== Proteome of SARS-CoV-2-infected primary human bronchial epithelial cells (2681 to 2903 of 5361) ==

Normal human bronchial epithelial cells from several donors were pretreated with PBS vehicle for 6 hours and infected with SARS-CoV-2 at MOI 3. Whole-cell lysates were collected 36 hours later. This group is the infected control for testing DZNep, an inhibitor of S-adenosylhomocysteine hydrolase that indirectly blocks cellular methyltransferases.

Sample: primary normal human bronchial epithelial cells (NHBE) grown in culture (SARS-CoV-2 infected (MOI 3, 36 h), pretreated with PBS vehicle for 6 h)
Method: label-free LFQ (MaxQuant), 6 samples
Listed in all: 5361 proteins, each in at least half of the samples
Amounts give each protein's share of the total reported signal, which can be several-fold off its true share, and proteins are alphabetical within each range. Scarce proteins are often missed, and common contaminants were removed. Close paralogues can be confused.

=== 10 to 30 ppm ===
Acetoacetyl-CoA synthetase (AACS) [Q86V21]; Alanyl-tRNA editing protein Aarsd1 (AARSD1) [Q9BTE6]; Lysophosphatidylserine lipase ABHD12 (ABHD12) [Q8N2K0]; Beta-centractin (ACTR1B) [P42025]; Adipose-secreted signaling protein (ADISSP) [Q9GZN8]; Activity-dependent neuroprotector homeobox protein (ADNP) [Q9H2P0]; Actin filament-associated protein 1 (AFAP1) [Q8N556]; Ankyrin repeat domain-containing protein 17 (ANKRD17) [O75179].
Serine/threonine-protein phosphatase 6 regulatory ankyrin repeat subunit A (ANKRD28) [O15084]; Rho GTPase-activating protein 18 (ARHGAP18) [Q8N392]; AT-rich interactive domain-containing protein 1A (ARID1A) [O14497]; Armadillo repeat-containing X-linked protein 3 (ARMCX3) [Q9UH62]; Autophagy-related protein 16-1 (ATG16L1) [Q676U5]; Autophagy protein 5 (ATG5) [Q9H1Y0]; ATP synthase F(0) complex subunit g, mitochondrial (ATP5MG) [O75964]; BAG family molecular chaperone regulator 5 (BAG5) [Q9UL15].
Serine hydrolase BPHL (BPHL) [Q86WA6]; Calmodulin-regulated spectrin-associated protein 1 (CAMSAP1) [Q5T5Y3]; Calpain small subunit 2 (CAPNS2) [Q96L46]; Chromobox protein homolog 1 (CBX1) [P83916]; Coiled-coil and C2 domain-containing protein 1B (CC2D1B) [Q5T0F9]; Coiled-coil domain-containing protein 25 (CCDC25) [Q86WR0]; Cyclin-dependent kinase 11B (CDK11B/CDK11A) [P21127]; CDK5 regulatory subunit-associated protein 3 (CDK5RAP3) [Q96JB5].
Cell adhesion molecule CEACAM5 (CEACAM5) [P06731]; CCAAT/enhancer-binding protein zeta (CEBPZ) [Q03701]; CDGSH iron-sulfur domain-containing protein 1 (CISD1) [Q9NZ45]; Bis(monoacylglycero)phosphate synthase CLN5 (CLN5) [O75503]; Calsyntenin-1 (CLSTN1) [O94985]; CCR4-NOT transcription complex subunit 2 (CNOT2) [Q9NZN8]; Conserved oligomeric Golgi complex subunit 3 (COG3) [Q96JB2]; COP9 signalosome complex subunit 8 (COPS8) [Q99627].
Serine/threonine-protein phosphatase CPPED1 (CPPED1) [Q9BRF8]; Cleavage and polyadenylation specificity factor subunit 1 (CPSF1) [Q10570]; Cleavage and polyadenylation specificity factor subunit 2 (CPSF2) [Q9P2I0]; Carnitine O-palmitoyltransferase 1, liver isoform (CPT1A) [P50416]; Lanosterol 14-alpha demethylase (CYP51A1) [Q16850]; DDB1- and CUL4-associated factor 7 (DCAF7) [P61962]; m7GpppX diphosphatase (DCPS) [Q96C86]; Putative hydrolase DDAH2 (DDAH2) [O95865].
Probable ATP-dependent RNA helicase DDX20 (DDX20) [Q9UHI6]; Density-regulated protein (DENR) [O43583]; Derlin-1 (DERL1) [Q9BUN8]; DnaJ homolog subfamily A member 4 (DNAJA4) [Q8WW22]; Dedicator of cytokinesis protein 5 (DOCK5) [Q9H7D0]; Developmentally-regulated GTP-binding protein 2 (DRG2) [P55039]; Probable E3 ubiquitin-protein ligase DTX2 (DTX2) [Q86UW9]; Dual specificity protein phosphatase 14 (DUSP14) [O95147].
Dysferlin (DYSF) [O75923]; Enoyl-CoA delta isomerase 2 (ECI2) [O75521]; Elongation factor 1-alpha 2 (EEF1A2) [Q05639]; Translation initiation factor eIF2B subunit delta (EIF2B4) [Q9UI10]; Endoplasmic reticulum lectin 1 (ERLEC1) [Q96DZ1]; Protein FAM114A2 (FAM114A2) [Q9NRY5]; Protein FAM50A (FAM50A/FAM50B) [Q14320]; Flap endonuclease 1 (FEN1) [P39748].
Mitochondrial fission 1 protein (FIS1) [Q9Y3D6]; FAD synthase (FLAD1) [Q8NFF5]; Alpha-(1,6)-fucosyltransferase (FUT8) [Q9BYC5]; Gamma-aminobutyric acid receptor-associated protein (GABARAP) [O95166]; H/ACA ribonucleoprotein complex subunit 1 (GAR1) [Q9NY12]; ARF GTPase-activating protein GIT2 (GIT2) [Q14161]; Gephyrin (GPHN) [Q9NQX3]; GRIP1-associated protein 1 (GRIPAP1) [Q4V328].
Glutamate-rich WD repeat-containing protein 1 (GRWD1) [Q9BQ67]; General transcription factor IIF subunit 1 (GTF2F1) [P35269]; Histone H1.10 (H1-10) [Q92522]; Histone H1.5 (H1-5) [P16401]; Protein HEXIM1 (HEXIM1) [O94992]; Adenosine 5'-monophosphoramidase HINT2 (HINT2) [Q9BX68]; Adenosine 5'-monophosphoramidase HINT3 (HINT3) [Q9NQE9]; Non-histone chromosomal protein HMG-14 (HMGN1) [P05114].
High mobility group nucleosome-binding domain-containing protein 4 (HMGN4) [O00479]; Homeodomain-only protein (HOPX) [Q9BPY8]; Hippocalcin-like protein 1 (HPCAL1) [P37235]; Heat shock 70 kDa protein 14 (HSPA14) [Q0VDF9]; Huntingtin (HTT) [P42858]; Insulin-like growth factor 1 receptor (IGF1R) [P08069]; Protein IWS1 homolog (IWS1) [Q96ST2]; 3-ketodihydrosphingosine reductase (KDSR) [Q06136].
Kinesin-like protein KIF2A (KIF2A) [O00139]; Kinesin-like protein KIFC3 (KIFC3) [Q9BVG8]; Kallikrein-8 (KLK8) [O60259]; Lipase maturation factor 2 (LMF2) [Q9BU23]; DISP complex protein LRCH3 (LRCH3) [Q96II8]; U6 snRNA-associated Sm-like protein LSm8 (LSM8) [O95777]; Luc7-like protein 3 (LUC7L3) [O95232]; MAP kinase-activated protein kinase 3 (MAPKAPK3) [Q16644].
MAP/microtubule affinity-regulating kinase 3 (MARK3) [P27448]; Microfibrillar-associated protein 1 (MFAP1) [P55081]; Methylated-DNA--protein-cysteine methyltransferase (MGMT) [P16455]; [F-actin]-monooxygenase MICAL1 (MICAL1) [Q8TDZ2]; MICAL-like protein 2 (MICALL2) [Q8IY33]; Matrix metalloproteinase-9 (MMP9) [P14780]; Double-strand break repair protein MRE11 (MRE11) [P49959]; Large ribosomal subunit protein mL39 (MRPL39) [Q9NYK5].
Large ribosomal subunit protein mL44 (MRPL44) [Q9H9J2]; Large ribosomal subunit protein mL50 (MRPL50) [Q8N5N7]; Large ribosomal subunit protein mL55 (MRPL55) [Q7Z7F7]; Small ribosomal subunit protein mS25 (MRPS25) [P82663]; Large ribosomal subunit protein mL65 (MRPS30) [Q9NP92]; Small ribosomal subunit protein mS31 (MRPS31) [Q92665]; Small ribosomal subunit protein mS35 (MRPS35) [P82673]; Small ribosomal subunit protein uS9m (MRPS9) [P82933].
Myotubularin-related protein 9 (MTMR9) [Q96QG7]; Mucin-1 (MUC1) [P15941]; Myeloid-associated differentiation marker (MYADM) [Q96S97]; N-alpha-acetyltransferase 25, NatB auxiliary subunit (NAA25) [Q14CX7]; Glutamine-dependent NAD(+) synthetase (NADSYN1) [Q6IA69]; NADH dehydrogenase [ubiquinone] 1 alpha subcomplex subunit 12 (NDUFA12) [Q9UI09]; NADH dehydrogenase [ubiquinone] 1 beta subcomplex subunit 11, mitochondrial (NDUFB11) [Q9NX14]; E3 ubiquitin-protein ligase NEDD4 (NEDD4) [P46934].
Ribosome quality control complex subunit NEMF (NEMF) [O60524]; NIF3-like protein 1 (NIF3L1) [Q9GZT8]; 60S ribosome subunit biogenesis protein NIP7 homolog (NIP7) [Q9Y221]; Protein NipSnap homolog 3A (NIPSNAP3A) [Q9UFN0]; NACHT, LRR and PYD domains-containing protein 10 (NLRP10) [Q86W26]; Nucleolar complex protein 2 homolog (NOC2L) [Q9Y3T9]; Nucleolar complex protein 3 homolog (NOC3L) [Q8WTT2]; Nucleoplasmin-3 (NPM3) [O75607].
5'-nucleotidase domain-containing protein 3 (NT5DC3) [Q86UY8]; Nuclear pore complex protein Nup85 (NUP85) [Q9BW27]; Prolyl 3-hydroxylase 1 (P3H1) [Q32P28]; 4'-phosphopantetheine phosphatase (PANK4) [Q9NVE7]; Protein piccolo (PCLO) [Q9Y6V0]; Phosducin-like protein 3 (PDCL3) [Q9H2J4]; Sister chromatid cohesion protein PDS5 homolog A (PDS5A) [Q29RF7]; PDZ domain-containing protein 11 (PDZD11) [Q5EBL8].
Plasmanylethanolamine desaturase 1 (PEDS1) [A5PLL7]; Peflin (PEF1) [Q9UBV8]; Pescadillo homolog (PES1) [O00541]; Peroxisomal membrane protein 11B (PEX11B) [O96011]; Prefoldin subunit 2 (PFDN2) [Q9UHV9]; 6-phosphofructo-2-kinase/fructose-2,6-bisphosphatase 2 (PFKFB2) [O60825]; Glycerol-3-phosphate phosphatase (PGP) [A6NDG6]; Phosphatidylinositol 4-phosphate 3-kinase C2 domain-containing subunit alpha (PIK3C2A) [O00443].
Serine/threonine-protein kinase N2 (PKN2) [Q16513]; 5'-3' exonuclease PLD3 (PLD3) [Q8IV08]; Plexin-A1 (PLXNA1) [Q9UIW2]; Phosphopantothenate--cysteine ligase (PPCS) [Q9HAB8]; Serine/threonine-protein phosphatase 2A 56 kDa regulatory subunit epsilon isoform (PPP2R5E) [Q16537]; Palmitoyl-protein thioesterase 1 (PPT1) [P50897]; Phosphoserine phosphatase (PSPH) [P78330]; Protein-tyrosine kinase 2-beta (PTK2B) [Q14289].
Inactive tyrosine-protein kinase 7 (PTK7) [Q13308]; Prothymosin alpha (PTMA) [P06454]; Pseudouridine-5'-phosphatase (PUDP) [Q08623]; Pyrroline-5-carboxylate reductase 3 (PYCR3) [Q53H96]; Ras-related protein Rab-22A (RAB22A) [Q9UL26]; Geranylgeranyl transferase type-2 subunit beta (RABGGTB) [P53611]; DNA repair protein RAD50 (RAD50) [Q92878]; RNA binding protein fox-1 homolog 2 (RBFOX2) [O43251].
RNA-binding protein 12B (RBM12B) [Q8IXT5]; Retinol dehydrogenase 13 (RDH13) [Q8NBN7]; Proto-oncogene c-Rel (REL) [Q04864]; Replicase polyprotein 1ab (rep) [P0DTD1] from Severe acute respiratory syndrome coronavirus 2; Mitochondrial Rho GTPase 2 (RHOT2) [Q8IXI1]; RAB7A-interacting MON1-CCZ1 complex subunit 1 (RIMOC1) [A6NDU8]; Receptor-interacting serine/threonine-protein kinase 3 (RIPK3) [Q9Y572]; E3 ubiquitin-protein ligase RNF114 (RNF114) [Q9Y508].
E3 ubiquitin-protein ligase RNF126 (RNF126) [Q9BV68]; E3 ubiquitin-protein ligase BRE1B (RNF40) [O75150]; Large ribosomal subunit protein eL38 (RPL38) [P63173]; Ras-related GTP-binding protein A (RRAGA/RRAGB) [Q7L523]; Ribosome biogenesis regulatory protein homolog (RRS1) [Q15050]; Serum amyloid A-1 protein (SAA1) [P0DJI8]; Histone deacetylase complex subunit SAP18 (SAP18) [O00422]; Secernin-2 (SCRN2) [Q96FV2].
Syndecan-4 (SDC4) [P31431]; Semaphorin-3F (SEMA3F) [Q13275]; Mitochondrial 2-oxoglutarate/malate carrier protein (SLC25A11) [Q02978]; Acetyl-coenzyme A transporter 1 (SLC33A1) [O00400]; SWI/SNF-related matrix-associated actin-dependent regulator of chromatin subfamily E member 1 (SMARCE1) [Q969G3]; Nonsense-mediated mRNA decay factor SMG9 (SMG9) [Q9H0W8]; Small nuclear ribonucleoprotein F (SNRPF) [P62306]; SNW domain-containing protein 1 (SNW1) [Q13573].
Spartin (SPART) [Q8N0X7]; Signal peptidase complex subunit 1 (SPCS1) [Q9Y6A9]; Msx2-interacting protein (SPEN) [Q96T58]; Serine/arginine repetitive matrix protein 1 (SRRM1) [Q8IYB3]; Sulfiredoxin-1 (SRXN1) [Q9BYN0]; Signal-transducing adaptor protein 2 (STAP2) [Q9UGK3]; Signal transducer and activator of transcription 2 (STAT2) [P52630]; Double-stranded RNA-binding protein Staufen homolog 2 (STAU2) [Q9NUL3].
Serine/threonine-protein kinase 26 (STK26) [Q9P289]; Serine/threonine-protein kinase 38-like (STK38L) [Q9Y2H1]; FACT complex subunit SPT16 (SUPT16H) [Q9Y5B9]; Antigen peptide transporter 1 (TAP1) [Q03518]; Antigen peptide transporter 2 (TAP2) [Q03519]; TBC1 domain family member 9B (TBC1D9B) [Q66K14]; Transmembrane emp24 domain-containing protein 3 (TMED3) [Q9Y3Q3]; Transmembrane protease serine 11D (TMPRSS11D) [O60235].
DNA topoisomerase 2-beta (TOP2B) [Q02880]; Tumor protein 63 (TP63) [Q9H3D4]; Tumor protein D53 (TPD52L1) [Q16890]; TRAF-type zinc finger domain-containing protein 1 (TRAFD1) [O14545]; tRNA (adenine(58)-N(1))-methyltransferase catalytic subunit TRMT61A (TRMT61A) [Q96FX7]; CCA tRNA nucleotidyltransferase 1, mitochondrial (TRNT1) [Q96Q11]; Tetraspanin-6 (TSPAN6) [O43657]; Alpha-tocopherol transfer protein-like (TTPAL) [Q9BTX7].
Protein tweety homolog 3 (TTYH3) [Q9C0H2]; Terminal uridylyltransferase 7 (TUT7) [Q5VYS8]; Ubiquitin-conjugating enzyme E2 G1 (UBE2G1) [P62253]; Ubiquitin-protein ligase E3A (UBE3A) [Q05086]; Ubiquilin-4 (UBQLN4) [Q9NRR5]; USP6 N-terminal-like protein (USP6NL) [Q92738]; U3 small nucleolar RNA-associated protein 14 homolog A (UTP14A) [Q9BVJ6]; Utrophin (UTRN) [P46939].
Villin-like protein (VILL) [O15195]; Vacuolar protein sorting-associated protein 18 homolog (VPS18) [Q9P253]; Vacuolar protein-sorting-associated protein 25 (VPS25) [Q9BRG1]; Vacuolar protein sorting-associated protein 26B (VPS26B) [Q4G0F5]; Vacuolar protein sorting-associated protein 33A (VPS33A) [Q96AX1]; Vacuolar protein sorting-associated protein 33B (VPS33B) [Q9H267]; Vacuolar protein sorting-associated protein 52 homolog (VPS52) [Q8N1B4]; Vesicle transport through interaction with t-SNAREs homolog 1A (VTI1A) [Q96AJ9].
WW domain-binding protein 11 (WBP11) [Q9Y2W2]; pre-mRNA 3' end processing protein WDR33 (WDR33) [Q9C0J8]; WD repeat-containing protein 43 (WDR43) [Q15061]; WD repeat-containing protein 82 (WDR82) [Q6UXN9]; ATP-dependent zinc metalloprotease YME1L1 (YME1L1) [Q96TA2]; Zinc finger CCCH domain-containing protein 4 (ZC3H4) [Q9UPT8]; Zinc finger RNA-binding protein (ZFR) [Q96KR1].